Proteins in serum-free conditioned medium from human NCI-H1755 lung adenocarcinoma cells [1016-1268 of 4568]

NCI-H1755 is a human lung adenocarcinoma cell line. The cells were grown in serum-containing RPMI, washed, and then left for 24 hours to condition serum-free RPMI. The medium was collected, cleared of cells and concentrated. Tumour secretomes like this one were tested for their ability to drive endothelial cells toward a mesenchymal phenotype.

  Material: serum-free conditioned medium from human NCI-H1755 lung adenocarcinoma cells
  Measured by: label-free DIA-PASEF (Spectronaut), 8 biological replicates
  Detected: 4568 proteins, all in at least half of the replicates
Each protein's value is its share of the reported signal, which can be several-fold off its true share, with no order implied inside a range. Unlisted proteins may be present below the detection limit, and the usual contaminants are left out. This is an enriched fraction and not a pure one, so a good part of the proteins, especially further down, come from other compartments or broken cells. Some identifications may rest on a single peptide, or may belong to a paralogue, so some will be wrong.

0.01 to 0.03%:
  AASDHPPT [Q9NRN7]  usual location: cytoplasm and cytosol
  ACADVL [P49748]  usual location: mitochondrion
  ACO1 [P21399]  usual location: cytoplasm and cytosol
  ACOT1 [Q86TX2]  usual location: cytoplasm and cytosol
  ADRM1 [Q16186]  usual location: cytoplasm and nucleus
  ADSS2 [P30520]  usual location: cytoplasm and mitochondrion
  AGFG1 [P52594]  usual location: nucleus and cytoplasmic vesicle
  AIFM1 [O95831]  usual location: mitochondrion and cytoplasm
  AIMP1 [Q12904]  usual location: nucleus and cytoplasm
  AK3 [Q9UIJ7]  usual location: mitochondrion
  ANP32E [Q9BTT0]  usual location: cytoplasm and nucleus
  AP1B1 [Q10567]  usual location: Golgi and cytoplasmic vesicle
  AP1M1 [Q9BXS5]  usual location: Golgi and cytoplasmic vesicle
  APLP2 [Q06481]  usual location: cell membrane and nucleus
  ARPC1A [Q92747]  usual location: cytoplasm and cytoskeleton
  ASAH1 [Q13510]  usual location: lysosome and secreted
  ATOX1 [O00244]
  ATP1A1 [P05023]  usual location: cell membrane and basolateral cell membrane
  ATP1B1 [P05026]  usual location: cell membrane and apical cell membrane
  ATP6V1B2 [P21281]  usual location: apical cell membrane and melanosome
  ATRN [O75882]  usual location: cell membrane and secreted
  ATXN10 [Q9UBB4]  usual location: cytoplasm and perinuclear region
  BAZ1B [Q9UIG0]  usual location: nucleus
  BCAM [P50895]  usual location: cell membrane
  BDH2 [Q9BUT1]  usual location: cytoplasm
  BLMH [Q13867]  usual location: cytoplasm and cytoplasmic granule
  C1R [P00736]  usual location: secreted and cell surface
  C1RL [Q9NZP8]  usual location: secreted
  CASP3 [P42574]  usual location: cytoplasm
  CAV1 [Q03135]  usual location: Golgi and cell membrane
  CAVIN3 [Q969G5]  usual location: cytoplasm and membrane
  CCDC6 [Q16204]  usual location: cytoplasm and cytoskeleton
  CD59 [P13987]  usual location: cell membrane and secreted
  CDC42 [P60953]  usual location: cell membrane and cytoplasm
  CFD [P00746]  usual location: secreted
  CHAD [O15335]  usual location: secreted and extracellular space
  CHCHD2 [Q9Y6H1]  usual location: nucleus and mitochondrion
  CHID1 [Q9BWS9]  usual location: secreted and lysosome
  CHORDC1 [Q9UHD1]
  CLNS1A [P54105]  usual location: cytoplasm and cytosol
  CNRIP1 [Q96F85]
  CPSF6 [Q16630]  usual location: nucleus and nucleoplasm
  CRAT [P43155]  usual location: endoplasmic reticulum and peroxisome
  CSNK2B [P67870]  usual location: nucleus
  CSTF2 [P33240]  usual location: nucleus
  CTHRC1 [Q96CG8]  usual location: secreted and extracellular space
  CYB5A [P00167]  usual location: endoplasmic reticulum and microsome membrane
  DBNL [Q9UJU6]  usual location: cytoplasm and cytoskeleton
  DCTN3 [O75935]  usual location: cytoplasm and cytoskeleton
  DDX17 [Q92841]  usual location: nucleus and nucleolus
  DDX3X [O00571]  usual location: cell membrane and nucleus
  DDX46 [Q7L014]  usual location: nucleus and cajal body
  DKK1 [O94907]  usual location: secreted
  DNM2 [P50570]  usual location: cytoplasm and cytoskeleton
  DYNC1H1 [Q14204]  usual location: cytoplasm and cytoskeleton
  EIF2S2 [P20042]  usual location: cytoplasm and cytosol
  EIF3E [P60228]  usual location: cytoplasm and nucleus
  EIF4G1 [Q04637]  usual location: cytoplasm and nucleus
  ENO2 [P09104]  usual location: cytoplasm and cell membrane
  EPRS1 [P07814]  usual location: cytoplasm and cytosol
  ERI3 [O43414]
  EXOSC5 [Q9NQT4]  usual location: nucleus and nucleolus
  EXT1 [Q16394]  usual location: Golgi and endoplasmic reticulum
  FAM50A [Q14320]  usual location: nucleus
  FEN1 [P39748]  usual location: nucleus and nucleolus
  FHL3 [Q13643]  usual location: nucleus and cytoplasm
  FIP1L1 [Q6UN15]  usual location: nucleus
  FKBP9 [O95302]  usual location: endoplasmic reticulum
  FTH1 [P02794]  usual location: cytoplasm and lysosome
  GART [P22102]
  GFPT1 [Q06210]
  GLS [O94925]  usual location: mitochondrion and cytoplasm
  GMFB [P60983]
  GNAI2 [P04899]  usual location: cytoplasm and cytoskeleton
  GNG12 [Q9UBI6]  usual location: cell membrane
  GOLM1 [Q8NBJ4]  usual location: Golgi
  GRN [P28799]  usual location: secreted and lysosome
  GSTM2 [P28161]  usual location: cytoplasm
  HAGH [Q16775]  usual location: mitochondrion and cytoplasm
  HAT1 [O14929]  usual location: nucleus and mitochondrion
  HEBP2 [Q9Y5Z4]  usual location: cytoplasm and mitochondrion
  HIBCH [Q6NVY1]  usual location: mitochondrion
  HINT2 [Q9BX68]  usual location: mitochondrion
  HNRNPAB [Q99729]  usual location: nucleus and cytoplasm
  HNRNPM [P52272]  usual location: nucleus and nucleolus
  HSD17B11 [Q8NBQ5]  usual location: endoplasmic reticulum and lipid droplet
  HSPBP1 [Q9NZL4]
  HYI [Q5T013]
  IDE [P14735]  usual location: cytoplasm and cytosol
  IFI35 [P80217]  usual location: cytoplasm and nucleus
  IL1RAP [Q9NPH3]  usual location: cell membrane and secreted
  IL1RAPL1 [Q9NZN1]  usual location: cell membrane and cytoplasm
  IMPA1 [P29218]  usual location: cytoplasm
  IMPDH1 [P20839]  usual location: cytoplasm and nucleus
  IPO5 [O00410]  usual location: cytoplasm and nucleus
  IRF2BPL [Q9H1B7]  usual location: nucleus
  ISOC1 [Q96CN7]
  ITPA [Q9BY32]  usual location: cytoplasm
  KPNA6 [O60684]
  LARS1 [Q9P2J5]  usual location: cytoplasm
  LIMS1 [P48059]  usual location: cell junction and focal adhesion
  LIN7A [O14910]  usual location: cell membrane and basolateral cell membrane
  LRPPRC [P42704]  usual location: mitochondrion and nucleus
  LSM4 [Q9Y4Z0]  usual location: nucleus
  LTBP4 [Q8N2S1]  usual location: secreted and extracellular space
  LYPLAL1 [Q5VWZ2]  usual location: cytoplasm and cytosol
  MACROD1 [Q9BQ69]  usual location: nucleus
  MACROH2A1 [O75367]  usual location: nucleus and chromosome
  MANF [P55145]  usual location: secreted and endoplasmic reticulum
  MAPK1IP1L [Q8NDC0]
  MARS1 [P56192]  usual location: cytoplasm and cytosol
  MAT2B [Q9NZL9]
  MB [P02144]  usual location: cytoplasm and sarcoplasm
  MCM5 [P33992]  usual location: nucleus and chromosome
  MEMO1 [Q9Y316]
  MESD [Q14696]  usual location: endoplasmic reticulum
  MET [P08581]  usual location: membrane and secreted
  MINPP1 [Q9UNW1]  usual location: endoplasmic reticulum and secreted
  MRPL12 [P52815]  usual location: mitochondrion
  MRRF [Q96E11]  usual location: mitochondrion
  MRTO4 [Q9UKD2]  usual location: nucleus and nucleolus
  MVP [Q14764]  usual location: cytoplasm and nucleus
  MYG1 [Q9HB07]  usual location: nucleus and nucleoplasm
  NANS [Q9NR45]
  NCAM1 [P13591]  usual location: cell membrane and secreted
  NCK2 [O43639]  usual location: cytoplasm and endoplasmic reticulum
  NDUFAB1 [O14561]  usual location: mitochondrion
  NENF [Q9UMX5]  usual location: secreted and extracellular space
  NES [P48681]
  NHERF1 [O14745]  usual location: cytoplasm and apical cell membrane
  NHLRC2 [Q8NBF2]  usual location: cytoplasm and cytosol
  NMT1 [P30419]  usual location: cytoplasm and cytosol
  NRAS [P01111]  usual location: cell membrane and Golgi
  NUDCD2 [Q8WVJ2]  usual location: chromosome and centromere
  NUDT3 [O95989]  usual location: cytoplasm and nucleus
  OXCT1 [P55809]  usual location: mitochondrion
  PABPC4 [Q13310]  usual location: cytoplasm
  PAFAH1B2 [P68402]  usual location: cytoplasm
  PAIP1 [Q9H074]  usual location: cytoplasm
  PCOLCE [Q15113]  usual location: secreted
  PDGFC [Q9NRA1]  usual location: cytoplasm and cytosol
  PDXK [O00764]  usual location: cytoplasm and cytosol
  PHF5A [Q7RTV0]  usual location: nucleus
  PHPT1 [Q9NRX4]  usual location: cytoplasm
  POTEKP [Q9BYX7]  usual location: cytoplasm and cytoskeleton
  PPIH [O43447]  usual location: nucleus and cytoplasm
  PPP1R7 [Q15435]  usual location: nucleus
  PPP2R1B [P30154]
  PPP4C [P60510]  usual location: cytoplasm and nucleus
  PRC1 [O43663]  usual location: nucleus and cytoplasm
  PRKACA [P17612]  usual location: cytoplasm and cell membrane
  PRKDC [P78527]  usual location: nucleus and nucleolus
  PSMA2 [P25787]  usual location: cytoplasm and nucleus
  PSMC4 [P43686]  usual location: cytoplasm and nucleus
  PSMC5 [P62195]  usual location: cytoplasm and nucleus
  PSMD1 [Q99460]
  PSMD4 [P55036]
  PSMF1 [Q92530]  usual location: cytoplasm and endoplasmic reticulum
  PSPH [P78330]  usual location: cytoplasm and cytosol
  PYGB [P11216]
  QARS1 [P47897]  usual location: cytoplasm and cytosol
  QNG1 [Q5T6V5]
  RAB6A [P20340]  usual location: Golgi and cytoplasmic vesicle
  RBBP9 [O75884]
  RMDN1 [Q96DB5]  usual location: cytoplasm and cytoskeleton
  RNASET2 [O00584]  usual location: secreted and lysosome
  RPL14 [P50914]  usual location: cytoplasm
  RPL30 [P62888]  usual location: cytoplasm
  RPL35 [P42766]  usual location: cytoplasm
  RPL8 [P62917]  usual location: cytoplasm
  RPRD1B [Q9NQG5]  usual location: nucleus
  RPS11 [P62280]  usual location: cytoplasm and nucleus
  RPS13 [P62277]  usual location: cytoplasm and nucleus
  RPS18 [P62269]  usual location: cytoplasm
  RPS26 [P62854]  usual location: cytoplasm and cytosol
  RRBP1 [Q9P2E9]  usual location: endoplasmic reticulum
  SAFB2 [Q14151]  usual location: cytoplasm and nucleus
  SARS1 [P49591]  usual location: cytoplasm and nucleus
  SCP2 [P22307]  usual location: peroxisome and cytoplasm
  SDHA [P31040]  usual location: mitochondrion
  SEC13 [P55735]  usual location: cytoplasmic vesicle and copii-coated vesicle membrane
  SEC23B [Q15437]  usual location: cytoplasmic vesicle and copii-coated vesicle membrane
  SECTM1 [Q8WVN6]  usual location: cell membrane and secreted
  SEPHS1 [P49903]  usual location: cell membrane and nucleus
  SERPINB2 [P05120]  usual location: cytoplasm and secreted
  SETD7 [Q8WTS6]  usual location: nucleus and chromosome
  SF1 [Q15637]  usual location: nucleus
  SF3A3 [Q12874]  usual location: nucleus
  SH3GL1 [Q99961]  usual location: cytoplasm and early endosome membrane
  SMARCC1 [Q92922]  usual location: nucleus and cytoplasm
  SNU13 [P55769]  usual location: nucleus and nucleolus
  SNX12 [Q9UMY4]  usual location: membrane
  SORD [Q00796]  usual location: mitochondrion and cell projection
  SRP9 [P49458]  usual location: cytoplasm
  STX7 [O15400]  usual location: early endosome membrane
  SUSD5 [O60279]  usual location: membrane
  TATDN1 [Q6P1N9]  usual location: nucleus
  TFAM [Q00059]  usual location: mitochondrion
  THOP1 [P52888]  usual location: cytoplasm
  THRAP3 [Q9Y2W1]  usual location: nucleus and nucleoplasm
  TIAL1 [Q01085]  usual location: nucleus and cytoplasm
  TIMM8A [O60220]  usual location: mitochondrion
  TKTL1 [P51854]  usual location: cytoplasm
  TPD52 [P55327]
  TPM1 [P09493]  usual location: cytoplasm and cytoskeleton
  TPMT [P51580]  usual location: cytoplasm
  TTC1 [Q99614]
  TUBB6 [Q9BUF5]  usual location: cytoplasm and cytoskeleton
  TWF1 [Q12792]  usual location: cytoplasm and cytoskeleton
  TXNDC12 [O95881]  usual location: endoplasmic reticulum
  TYMP [P19971]
  U2AF2 [P26368]  usual location: nucleus
  UAP1 [Q16222]  usual location: cytoplasm and cytosol
  UBE2H [P62256]
  UBLCP1 [Q8WVY7]  usual location: nucleus
  UROD [P06132]  usual location: cytoplasm and cytosol
  USO1 [O60763]  usual location: cytoplasm and cytosol
  VAV2 [P52735]
  WDR12 [Q9GZL7]  usual location: nucleus and nucleolus
  XPO1 [O14980]  usual location: cytoplasm and nucleus
  ZNF428 [Q96B54]

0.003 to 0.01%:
  ACY1 [Q03154]  usual location: cytoplasm
  AP1G1 [O43747]  usual location: Golgi and cytoplasmic vesicle
  C11orf54 [Q9H0W9]  usual location: nucleus and cytoplasm
  C1QTNF3 [Q9BXJ4]  usual location: secreted
  CBX1 [P83916]  usual location: nucleus
  COL2A1 [P02458]  usual location: secreted and extracellular space
  COL4A1 [P02462]  usual location: secreted and extracellular space
  CR1L [Q2VPA4]  usual location: cytoplasm and membrane
  DCK [P27707]  usual location: nucleus
  DCPS [Q96C86]  usual location: cytoplasm and nucleus
  DCTN2 [Q13561]  usual location: cytoplasm and cytoskeleton
  DNAJA2 [O60884]  usual location: membrane
  ERAP1 [Q9NZ08]  usual location: endoplasmic reticulum
  HSP90AB2P [Q58FF8]  usual location: cytoplasm
  IRGQ [Q8WZA9]  usual location: lysosome and cytoplasmic vesicle
  LGALS3 [P17931]  usual location: cytoplasm and nucleus
  LRRC47 [Q8N1G4]
  LUC7L2 [Q9Y383]  usual location: nucleus and nucleoplasm
  MATR3 [P43243]  usual location: nucleus
  NAA15 [Q9BXJ9]  usual location: cytoplasm and nucleus
  NAE1 [Q13564]  usual location: cell membrane
  NRDC [O43847]  usual location: mitochondrion and cell projection
  PLBD2 [Q8NHP8]  usual location: lysosome
  POTEF [A5A3E0]  usual location: cytoplasm and cell cortex
  PPME1 [Q9Y570]
  PREP [P48147]  usual location: cytoplasm
  SRRM2 [Q9UQ35]  usual location: nucleus
  STUB1 [Q9UNE7]  usual location: cytoplasm and nucleus
  UBE2S [Q16763]
  UGGT1 [Q9NYU2]  usual location: endoplasmic reticulum
  YBX3 [P16989]  usual location: cytoplasm and nucleus
  ZFPL1 [O95159]  usual location: Golgi